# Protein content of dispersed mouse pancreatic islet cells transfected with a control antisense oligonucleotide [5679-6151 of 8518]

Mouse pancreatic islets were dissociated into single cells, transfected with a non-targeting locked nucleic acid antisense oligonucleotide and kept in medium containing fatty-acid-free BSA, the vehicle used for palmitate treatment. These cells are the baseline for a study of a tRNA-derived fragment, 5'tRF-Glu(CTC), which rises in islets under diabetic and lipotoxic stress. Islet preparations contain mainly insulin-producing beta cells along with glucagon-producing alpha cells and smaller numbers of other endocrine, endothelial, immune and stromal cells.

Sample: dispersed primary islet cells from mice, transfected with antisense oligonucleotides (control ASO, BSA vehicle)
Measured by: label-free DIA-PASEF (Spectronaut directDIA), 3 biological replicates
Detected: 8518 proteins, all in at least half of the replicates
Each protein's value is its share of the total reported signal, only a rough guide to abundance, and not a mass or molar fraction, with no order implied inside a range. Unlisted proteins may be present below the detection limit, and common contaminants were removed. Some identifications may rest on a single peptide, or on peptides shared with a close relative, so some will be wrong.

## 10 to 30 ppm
gene_name	description
2310022A10Rik	RIKEN cDNA 2310022A10 gene
Aar2	Protein AAR2 homolog
Abca1	Phospholipid-transporting ATPase ABCA1
Abhd13	Protein ABHD13
Abraxas1	BRCA1-A complex subunit Abraxas 1
Accs	1-aminocyclopropane-1-carboxylate synthase-like protein 1
Actr5	Actin-related protein 5
Actr8	Actin-related protein 8
Acyp2	Acylphosphatase-2
Adarb1	Double-stranded RNA-specific editase 1
Adat3	Probable inactive tRNA-specific adenosine deaminase-like protein 3
Adck2	AarF domain containing kinase 2
Adgrl3	Adhesion G protein-coupled receptor L3
Aff4	AF4/FMR2 family member 4
Agr2	Anterior gradient protein 2 homolog
Agtpbp1	Cytosolic carboxypeptidase 1
Ahnak2	AHNAK nucleoprotein 2
Akap11	A kinase anchor protein 11
Aktip	AKT-interacting protein
Aldh1a1	Aldehyde dehydrogenase 1A1
Alg6	Dolichyl pyrophosphate Man9GlcNAc2 alpha-1,3-glucosyltransferase
Alkbh7	Alpha-ketoglutarate-dependent dioxygenase alkB homolog 7, mitochondrial
Amer2	APC membrane recruitment protein 2
Angel1	Protein angel homolog 1
Antkmt	Adenine nucleotide translocase lysine N-methyltransferase
Anxa10	Annexin A10
Ap4m1	AP-4 complex subunit mu-1
Arl10	ADP-ribosylation factor-like protein 10
Armcx1	Armadillo repeat-containing X-linked protein 1
Arsk	Arylsulfatase K
Asb3	Ankyrin repeat and SOCS box protein 3
Asxl2	Putative Polycomb group protein ASXL2
Atf7ip	Activating transcription factor 7-interacting protein 1
Atg12	Ubiquitin-like protein ATG12
Atg14	Beclin 1-associated autophagy-related key regulator
Atr	Serine/threonine-protein kinase ATR
Atxn1	Ataxin-1
B3galt4	Beta-1,3-galactosyltransferase 4
B4gat1	Beta-1,4-glucuronyltransferase 1
B9d1	B9 domain-containing protein 1
Bad	Bcl2-associated agonist of cell death
Basp1	Brain acid soluble protein 1
Bcdin3d	RNA 5'-monophosphate methyltransferase
Bmal1	Basic helix-loop-helix ARNT-like protein 1
Bmi1	Polycomb complex protein BMI-1
Bms1	BMS1 homolog, ribosome assembly protein (Yeast)
Bri3	Membrane protein BRI3
Brms1l	Breast cancer metastasis-suppressor 1-like protein
Bsn	Protein bassoon
Cactin	Splicing factor Cactin
Cadm1	Cell adhesion molecule 1
Camkk1	Calcium/calmodulin-dependent protein kinase kinase 1
Camlg	Guided entry of tail-anchored proteins factor CAMLG
Ccdc92b	Coiled-coil domain containing 92B
Ccn1	CCN family member 1
Ccnd2	G1/S-specific cyclin-D2
Cd36	Platelet glycoprotein 4
Cds1	Phosphatidate cytidylyltransferase 1
Cebpb	CCAAT/enhancer-binding protein beta
Celf4	CUGBP Elav-like family member 4
Cemip2	Cell surface hyaluronidase
Cfap410	Cilia- and flagella-associated protein 410
Cfdp1	Craniofacial development protein 1
Cgrrf1	Cell growth regulator with RING finger domain protein 1
Chd2	Chromodomain-helicase-DNA-binding protein 2
Cldn3	Claudin-3
Clic5	Chloride intracellular channel protein
Clstn1	Calsyntenin-1
Cmc2	COX assembly mitochondrial protein 2 homolog
Cmtm6	CKLF-like MARVEL transmembrane domain-containing protein 6
Cmtr2	Cap-specific mRNA (nucleoside-2'-O-)-methyltransferase 2
Col12a1	Collagen alpha-1(XII) chain
Commd7	COMM domain-containing protein 7
Cops8	COP9 signalosome complex subunit 8
Coq7	NADPH-dependent 3-demethoxyubiquinone 3-hydroxylase, mitochondrial
Cpeb3	Cytoplasmic polyadenylation element binding protein 3
Cpeb4	Cytoplasmic polyadenylation element-binding protein 4
Crtc3	CREB-regulated transcription coactivator 3
Cry2	Cryptochrome-2
Csf1	Macrophage colony-stimulating factor 1
Csrp2	Cysteine and glycine-rich protein 2
Cstf2	Cleavage stimulation factor subunit 2
Ctc1	CST complex subunit CTC1
Ctdspl	CTD small phosphatase-like protein
Cxcl12	Stromal cell-derived factor 1
Daxx	Death domain-associated protein 6
Dcaf6	DDB1- and CUL4-associated factor 6
Ddr1	Epithelial discoidin domain-containing receptor 1
Dennd5a	DENN domain-containing protein 5A
Dhcr24	Delta(24)-sterol reductase
Dhx35	RNA helicase
Dlg4	Disks large homolog 4
Dnaaf10	Dynein axonemal assembly factor 10
Dnajb6	DnaJ homolog subfamily B member 6
Dock10	Dedicator of cytokinesis protein 10
Dpf3	Zinc finger protein DPF3
Dph7	Diphthine methyltransferase
Dpysl4	Dihydropyrimidinase-related protein 4
Dsc2	Desmocollin-2
Dus4l	tRNA-dihydrouridine(20a/20b) synthase [NAD(P)+]-like
Dusp12	Dual specificity protein phosphatase 12
Dync1i1	Cytoplasmic dynein 1 intermediate chain 1
Dync2i2	Cytoplasmic dynein 2 intermediate chain 2
Dzip3	E3 ubiquitin-protein ligase DZIP3
Edf1	Endothelial differentiation-related factor 1
Eef1akmt4-Ece2	EEF1AKMT4-ECE2 readthrough transcript protein
Ehmt2	Histone-lysine N-methyltransferase EHMT2
Eif1ad	Probable RNA-binding protein EIF1AD
Elf1	ETS-related transcription factor Elf-1
Elp6	Elongator complex protein 6
Eml6	Echinoderm microtubule-associated protein-like 6
Epm2a	Laforin
Ercc2	General transcription and DNA repair factor IIH helicase subunit XPD
Eya3	Eyes absent homolog
Fadd	FAS-associated death domain protein
Fads3	Fatty acid desaturase 3
Fam76a	Protein FAM76A
Farp2	FERM, ARHGEF and pleckstrin domain-containing protein 2
Fastkd5	FAST kinase domain-containing protein 5, mitochondrial
Fbh1	F-box DNA helicase 1
Fbxo21	F-box only protein 21
Fem1aa	Protein fem-1 homolog A-A
Fer	Tyrosine-protein kinase Fer
Fetub	Fetuin-B
Fkbp7	Peptidyl-prolyl cis-trans isomerase FKBP7
Flvcr1	Choline/ethanolamine transporter FLVCR1
Fnip1	Folliculin-interacting protein 1
Folr1	Folate receptor alpha
Frmd5	FERM domain-containing protein 5
Frmd8	FERM domain-containing protein 8
Frrs1	Ferric-chelate reductase 1
Ftsj1	tRNA (cytidine(32)/guanosine(34)-2'-O)-methyltransferase
Furin	Furin
Fxn	Frataxin, mitochondrial
Fxyd6	FXYD domain-containing ion transport regulator 6
Gabpb1	GA-binding protein subunit beta-1
Galk1	Galactokinase
Gan	Gigaxonin
Gap43	Neuromodulin
Gemin4	Gem (Nuclear organelle) associated protein 4
Gemin6	Gem-associated protein 6
Ghr	Growth hormone receptor
Ginm1	Glycoprotein integral membrane protein 1
Gipc2	PDZ domain-containing protein GIPC2
Gjd2	Gap junction delta-2 protein
Gm58354	Solute carrier family 35 member A4
Gmeb2	Glucocorticoid modulatory element-binding protein 2
Gnl3	Guanine nucleotide-binding protein-like 3
Golga1	Golgin subfamily A member 1
Golt1a	Vesicle transport protein GOT1A
Gorab	RAB6-interacting golgin
Gpcpd1	Glycerophosphocholine phosphodiesterase GPCPD1
Gpn1	GPN-loop GTPase 1
Gpx7	Glutathione peroxidase 7
Grpel2	GrpE protein homolog 2, mitochondrial
Gsdma3	Gasdermin-A3
Gtf2h1	General transcription factor II H, polypeptide 1
H1-1	Histone H1.1
Haghl	Hydroxyacylglutathione hydrolase-like protein
Hcfc2	Host cell factor 2
Heatr5a	HEAT repeat-containing protein 5A
Helz2	3'-5' exoribonuclease HELZ2
Herc2	E3 ubiquitin-protein ligase HERC2
Herc3	Hect domain and RLD 3
Hps3	BLOC-2 complex member HPS3
Iap	IgE-binding protein
Ifngr1	Interferon gamma receptor 1
Ifrd1	Interferon-related developmental regulator 1
Ift22	Intraflagellar transport protein 22 homolog
Ift70b	Intraflagellar transport protein 70B
Igf2bp2	Insulin-like growth factor 2 mRNA-binding protein 2
Igfbp3	Insulin-like growth factor-binding protein 3
Il3ra	Interleukin-3 receptor subunit alpha
Il6ra	Interleukin-6 receptor subunit alpha
Ildr1	Immunoglobulin-like domain-containing receptor 1
Ilrun	Protein ILRUN
Ipo13	Importin-13
Iqsec2	IQ motif and SEC7 domain-containing protein 2
Irgq	Immunity-related GTPase family Q protein
Jmjd6	Bifunctional arginine demethylase and lysyl-hydroxylase JMJD6
Katna1	Katanin p60 ATPase-containing subunit A1
Katnb1	Katanin p80 WD40 repeat-containing subunit B1
Kcnb2	Potassium voltage-gated channel subfamily B member 2
Kidins220	Kinase D-interacting substrate 220
Kif16b	Kinesin-like protein KIF16B
Kif1c	Kinesin-like protein KIF1C
Kifap3	Kinesin-associated protein 3
Kmt2d	Histone-lysine N-methyltransferase 2D
Kptn	KICSTOR complex protein kaptin
Krr1	KRR1 small subunit processome component homolog
Larp1b	La ribonucleoprotein 1B
Lig3	DNA ligase 3
Lrch2	Leucine-rich repeat and calponin homology domain-containing protein 2
Lsm6	U6 snRNA-associated Sm-like protein LSm6
Ltbp3	Latent-transforming growth factor beta-binding protein 3
Ly75	Lymphocyte antigen 75
Ly96	Lymphocyte antigen 96
Lyset	Lysosomal enzyme trafficking factor
Mak16	Protein MAK16 homolog
Manea	Glycoprotein endo-alpha-1,2-mannosidase
Map1a	Microtubule-associated protein 1A
Map2k3	Dual specificity mitogen-activated protein kinase kinase 3
Map3k7	Mitogen-activated protein kinase kinase kinase 7
Map4k2	Mitogen-activated protein kinase kinase kinase kinase 2
Mapda	N6-Methyl-AMP deaminase
Mcam	Cell surface glycoprotein MUC18
Mctp2	Multiple C2 and transmembrane domain-containing protein 2
Med12	Mediator of RNA polymerase II transcription subunit 12
Med24	Mediator of RNA polymerase II transcription subunit 24
Mfsd3	Major facilitator superfamily domain-containing protein 3
Mfsd5	Molybdate-anion transporter
Mgat3	Mannoside acetylglucosaminyltransferase 3
Mgp	Matrix Gla protein
Mgrn1	E3 ubiquitin-protein ligase MGRN1
Mib1	E3 ubiquitin-protein ligase MIB1
Mib2	E3 ubiquitin-protein ligase MIB2
Mical2	[F-actin]-monooxygenase MICAL2
Micos10	MICOS complex subunit Mic10
Mier1	Mesoderm induction early response protein 1
Mink1	non-specific serine/threonine protein kinase
Mix23	Protein MIX23
Mknk1	MAP kinase-interacting serine/threonine-protein kinase 1
Mnx1	Motor neuron and pancreas homeobox 1
Mocs2	Molybdopterin synthase catalytic subunit
Mon1b	Vacuolar fusion protein MON1 homolog B
Mpped2	Metallophosphoesterase MPPED2
Mpv17	Mitochondrial inner membrane protein Mpv17
Mrm2	rRNA methyltransferase 2, mitochondrial
Mrpl23	Large ribosomal subunit protein uL23m
Mrpl28	Large ribosomal subunit protein bL28m
Mrpl30	Large ribosomal subunit protein uL30m
Mrpl32	Large ribosomal subunit protein bL32m
Mrpl48	Mitochondrial ribosomal protein L48
Mrpl51	Large ribosomal subunit protein mL51
Mrpl55	Large ribosomal subunit protein mL55
Mrps14	Small ribosomal subunit protein uS14m
Mrps18b	Small ribosomal subunit protein mS40
Mrps25	Small ribosomal subunit protein mS25
Mrps35	Mitochondrial ribosomal protein S35
Mtf1	Metal regulatory transcription factor 1
Mtfr1	Mitochondrial fission regulator 1
Mthfr	Methylenetetrahydrofolate reductase (NADPH)
Mtmr1	Phosphatidylinositol-3-phosphate phosphatase MTMR1
Mtrfr	Mitochondrial translation release factor in rescue
N4bp1	NEDD4-binding protein 1
Naaa	N-acylethanolamine-hydrolyzing acid amidase
Naalad2	N-acetylated-alpha-linked acidic dipeptidase 2
Napepld	N-acyl-phosphatidylethanolamine-hydrolyzing phospholipase D
Nbn	Nibrin
Neil2	Endonuclease 8-like 2
Nek1	Serine/threonine-protein kinase Nek1
Nek3	Serine/threonine-protein kinase Nek3
Nemp1	Nuclear envelope integral membrane protein 1
Nfatc2	Nuclear factor of activated T-cells, cytoplasmic 2
Nfix	Nuclear factor 1
Nfkbia	NF-kappa-B inhibitor alpha
Nhej1	Non-homologous end-joining factor 1
Nid1	Nidogen-1
Nkiras1	NF-kappa-B inhibitor-interacting Ras-like protein 1
Nkx2-2	Homeobox protein Nkx-2.2
Noct	Nocturnin
Nol4	Nucleolar protein 4
Nop16	Nucleolar protein 16
Nrxn3	Neurexin-3
Nsmaf	Protein FAN
Nudcd3	NudC domain-containing protein 3
Nudt16l1	Tudor-interacting repair regulator protein
Ogfod1	Prolyl 3-hydroxylase OGFOD1
Osbpl11	Oxysterol-binding protein-related protein 11
Osbpl3	Oxysterol-binding protein
Osbpl7	Oxysterol-binding protein
P2ry1	P2Y purinoceptor 1
Pank1	Pantothenate kinase 1
Pank2	Pantothenate kinase 2, mitochondrial
Pbx3	Pre-B-cell leukemia transcription factor 3
Pdcl	Phosducin-like protein
Pdcl3	Phosducin-like protein 3
Pdgfrb	Platelet-derived growth factor receptor beta
Pex11g	Peroxisomal membrane protein 11C
Pgcka1	PDCD10 and GCKIII kinases-associated protein 1
Phaf1	Phagosome assembly factor 1
Phip	PH-interacting protein
Phka1	Phosphorylase b kinase regulatory subunit alpha, skeletal muscle isoform
Phkg2	Phosphorylase b kinase gamma catalytic chain, liver/testis isoform
Phrf1	PHD and RING finger domain-containing protein 1
Pigq	Phosphatidylinositol N-acetylglucosaminyltransferase subunit Q
Pja2	E3 ubiquitin-protein ligase Praja-2
Pknox1	Homeobox protein PKNOX1
Pkp3	Plakophilin-3
Plbd2	Putative phospholipase B-like 2
Plekhb2	Pleckstrin homology domain-containing family B member 2
Plekhm1	Pleckstrin homology domain-containing family M member 1
Plekhm2	Pleckstrin homology domain-containing family M member 2
Plekhm3	Pleckstrin homology domain-containing family M member 3
Polr3c	DNA-directed RNA polymerase III subunit RPC3
Polr3f	DNA-directed RNA polymerase III subunit RPC6
Pop7	Ribonuclease P protein subunit p20
Ppfia3	Liprin-alpha-3
Ppm1e	Protein phosphatase 1E
Ppp2r3a	3222402P14Rik protein
Prkag2	5'-AMP-activated protein kinase subunit gamma-2
Prkcd	Protein kinase C delta type
Prkrip1	PRKR-interacting protein 1
Prpf18	Pre-mRNA-splicing factor 18
Prpf38a	Pre-mRNA-splicing factor 38A
Prr15l	Proline-rich protein 15-like protein
Prss2	Anionic trypsin-2
Prss23	Serine protease 23
Psmg3	Proteasome assembly chaperone 3
Ptgfrn	Prostaglandin F2 receptor negative regulator
Ptpdc1	Protein tyrosine phosphatase domain-containing protein 1
Ptpn3	Tyrosine-protein phosphatase non-receptor type 3
Ptprj	Receptor-type tyrosine-protein phosphatase eta
Ptrh1	Probable peptidyl-tRNA hydrolase
Pxn	Paxillin
Pyroxd2	Pyridine nucleotide-disulfide oxidoreductase domain-containing protein 2
Q80X32	UPF0461 protein C5orf24 homolog
Q8BN57	Protein C3orf33 homolog
Q9CPS8	Small membrane A-kinase anchor protein
R3hdm1	R3H domain containing 1
Rabep2	Rab GTPase-binding effector protein 2
Rabepk	Rab9 effector protein with kelch motifs
Rabggtb	Geranylgeranyl transferase type-2 subunit beta
Ranbp10	Ran-binding protein 10
Ranbp17	Ran-binding protein 17
Rap1gds1	Rap1 GTPase-GDP dissociation stimulator 1
Rbck1	RanBP-type and C3HC4-type zinc finger-containing protein 1
Rbm43	RNA-binding protein 43
Rc3h1	Roquin-1
Rcbtb1	RCC1 and BTB domain-containing protein 1
Reep2	Receptor expression-enhancing protein 2
Rfc3	Replication factor C subunit 3
Rfx2	DNA-binding protein RFX2
Rfx5	DNA-binding protein Rfx5
Rgn	Regucalcin
Rhbdd1	Rhomboid-related protein 4
Ric3	Protein RIC-3
Ring1	E3 ubiquitin-protein ligase RING1
Rmnd5a	E3 ubiquitin-protein ligase RMND5A
Rnaseh2b	Ribonuclease H2 subunit B
Rnf123	E3 ubiquitin-protein ligase RNF123
Rnf167	E3 ubiquitin-protein ligase RNF167
Rnf214	RING finger protein 214
Robo1	Roundabout guidance receptor 1
Rogdi	Protein rogdi homolog
Rpa3	Replication protein A 14 kDa subunit
Rrp1	Ribosomal RNA processing protein 1 homolog A
Rtn4rl1	Reticulon-4 receptor-like 1
Scap	Sterol regulatory element-binding protein cleavage-activating protein
Sco1	Protein SCO1 homolog, mitochondrial
Sco2	Protein SCO2 homolog, mitochondrial
Selenok	Selenoprotein K
Septin4	Septin-4
Sergef	Secretion-regulating guanine nucleotide exchange factor
Setd1a	Histone-lysine N-methyltransferase SETD1A
Sfr1	Swi5-dependent recombination DNA repair protein 1 homolog
Shroom3	Shroom family member 3
Sik2	Serine/threonine-protein kinase SIK2
Sirt4	NAD-dependent protein lipoamidase sirtuin-4, mitochondrial
Slc10a7	Sodium/bile acid cotransporter 7
Slc1a5	Amino acid transporter
Slc25a23	Mitochondrial adenyl nucleotide antiporter SLC25A23
Slc2a3	Solute carrier family 2, facilitated glucose transporter member 3
Slc2a6	Solute carrier family 2, facilitated glucose transporter member 6
Slc30a1	Proton-coupled zinc antiporter SLC30A1
Slc50a1	Sugar transporter SWEET1
Slc5a6	Sodium-dependent multivitamin transporter
Slc67a1	Solute carrier family 22 member 18
Slc6a17	Sodium-dependent neutral amino acid transporter SLC6A17
Slco2a1	Solute carrier organic anion transporter family member 2A1
Smap	Small acidic protein
Smarcad1	SWI/SNF-related matrix-associated actin-dependent regulator of chromatin subfamily A containing DEAD/H box 1
Smc2	Structural maintenance of chromosomes protein 2
Smdt1	Essential MCU regulator, mitochondrial
Smoc1	SPARC related modular calcium binding 1
Smyd2	N-lysine methyltransferase SMYD2
Snip1	Smad nuclear-interacting protein 1
Snupn	Snurportin-1
Snx16	Sorting nexin-16
Spata13	Spermatogenesis associated 13
Spata2l	Spermatogenesis-associated protein 2-like protein
Spen	Spen family transcription repressor
Spred2	Sprouty-related, EVH1 domain-containing protein 2
St8sia3	Alpha-N-acetylneuraminate alpha-2,8-sialyltransferase ST8SIA3
Stbd1	Starch-binding domain-containing protein 1
Steap2	Metalloreductase STEAP2
Stn1	CST complex subunit STN1
Sumo2	Small ubiquitin-related modifier 2
Surf2	Surfeit locus protein 2
Surf6	Surfeit locus protein 6
Sycn	Syncollin
Tab2	TGF-beta-activated kinase 1 and MAP3K7-binding protein 2
Taf4	TATA-box binding protein associated factor 4
Taf5l	TAF5-like RNA polymerase II p300/CBP-associated factor-associated factor 65 kDa subunit 5L
Tango6	Transport and Golgi organization protein 6 homolog
Tbc1d2	TBC1 domain family member 2A
Tbc1d2b	TBC1 domain family member 2B
Tbc1d32	Protein broad-minded
Tbrg1	Transforming growth factor beta regulator 1
Tcp11l1	T-complex protein 11-like protein 1
Tdrp	Testis development-related protein
Tead1	Transcriptional enhancer factor TEF-1
Tecpr1	Tectonin beta-propeller repeat-containing protein 1
Tenm3	Teneurin-3
Terf2ip	Telomeric repeat-binding factor 2-interacting protein 1
Tesk1	Dual specificity testis-specific protein kinase 1
Tgfb1i1	Transforming growth factor beta-1-induced transcript 1 protein
Thoc7	THO complex subunit 7 homolog
Thsd4	Thrombospondin type-1 domain-containing protein 4
Timm17a	Mitochondrial import inner membrane translocase subunit Tim17-A
Tlr2	Toll-like receptor 2
Tm4sf4	Transmembrane 4 superfamily member 4
Tmco6	Transmembrane and coiled-coil domain-containing protein 6
Tmem126b	Complex I assembly factor TMEM126B, mitochondrial
Tmem129	E3 ubiquitin-protein ligase TM129
Tmem147	BOS complex subunit TMEM147
Tmem161a	Transmembrane protein 161A
Tmem175	Endosomal/lysosomal proton channel TMEM175
Tmem208	Transmembrane protein 208
Tmem219	Insulin-like growth factor-binding protein 3 receptor
Tmprss4	Transmembrane protease serine 4
Tnfrsf11b	Tumor necrosis factor receptor superfamily member 11B
Tns2	Tensin-2
Tomm20	Mitochondrial import receptor subunit TOM20 homolog
Top3b	DNA topoisomerase 3-beta-1
Tox3	TOX high mobility group box family member 3
Trim24	Transcription intermediary factor 1-alpha
Trim33	E3 ubiquitin-protein ligase TRIM33
Trim35	E3 ubiquitin-protein ligase TRIM35
Trnau1ap	tRNA selenocysteine 1-associated protein 1
Tsen54	tRNA-splicing endonuclease subunit Sen54
Tspan33	Tetraspanin-33
Tspyl4	Testis-specific Y-encoded-like protein 4
Ttc17	Tetratricopeptide repeat protein 17
Ttc21b	Tetratricopeptide repeat protein 21B
Tusc1	Tumor suppressor candidate gene 1 protein homolog
Tusc3	Dolichyl-diphosphooligosaccharide--protein glycosyltransferase subunit TUSC3
Txlng	Gamma-taxilin
Ube2g1	Ubiquitin-conjugating enzyme E2 G1
Ube2i	SUMO-conjugating enzyme UBC9
Ube3b	Ubiquitin-protein ligase E3B
Ubn1	Ubinuclein-1
Unc93b1	Protein unc-93 homolog B1
Unk	RING finger protein unkempt homolog
Usp30	Ubiquitin carboxyl-terminal hydrolase 30
Usp33	Ubiquitin carboxyl-terminal hydrolase 33
Vegfa	Vascular permeability factor
Vezf1	Vascular endothelial zinc finger 1
Vgf	Neurosecretory protein VGF
Vma12	Vacuolar ATPase assembly protein VMA12
Vps28	Vacuolar protein sorting-associated protein 28 homolog
Wbp4	WW domain-binding protein 4
Wdr19	WD repeat-containing protein 19
Wdr53	WD repeat-containing protein 53
Wdr54	WD repeat-containing protein 54
Wdr70	WD repeat-containing protein 70
Wdr75	WD repeat-containing protein 75
Wdr90	WD repeat-containing protein 90
Wsb2	WD repeat and SOCS box-containing protein 2
Xiap	E3 ubiquitin-protein ligase XIAP
Xpo6	Exportin-6
Xxylt1	Xyloside xylosyltransferase 1
Yrdc	Threonylcarbamoyl-AMP synthase
Zbp1	Z-DNA-binding protein 1
Zc3h12c	Probable ribonuclease ZC3H12C
Zmym2	Zinc finger MYM-type protein 2
Zmym4	Zinc finger MYM-type protein 4
Znf24	Zinc finger protein 24
Znf428	Zinc finger protein 428
Znrf2	E3 ubiquitin-protein ligase ZNRF2
Zranb2	Zinc finger Ran-binding domain-containing protein 2
Zwint	Outer kinetochore KNL1 complex subunit ZWINT
Zyg11b	Protein zyg-11 homolog B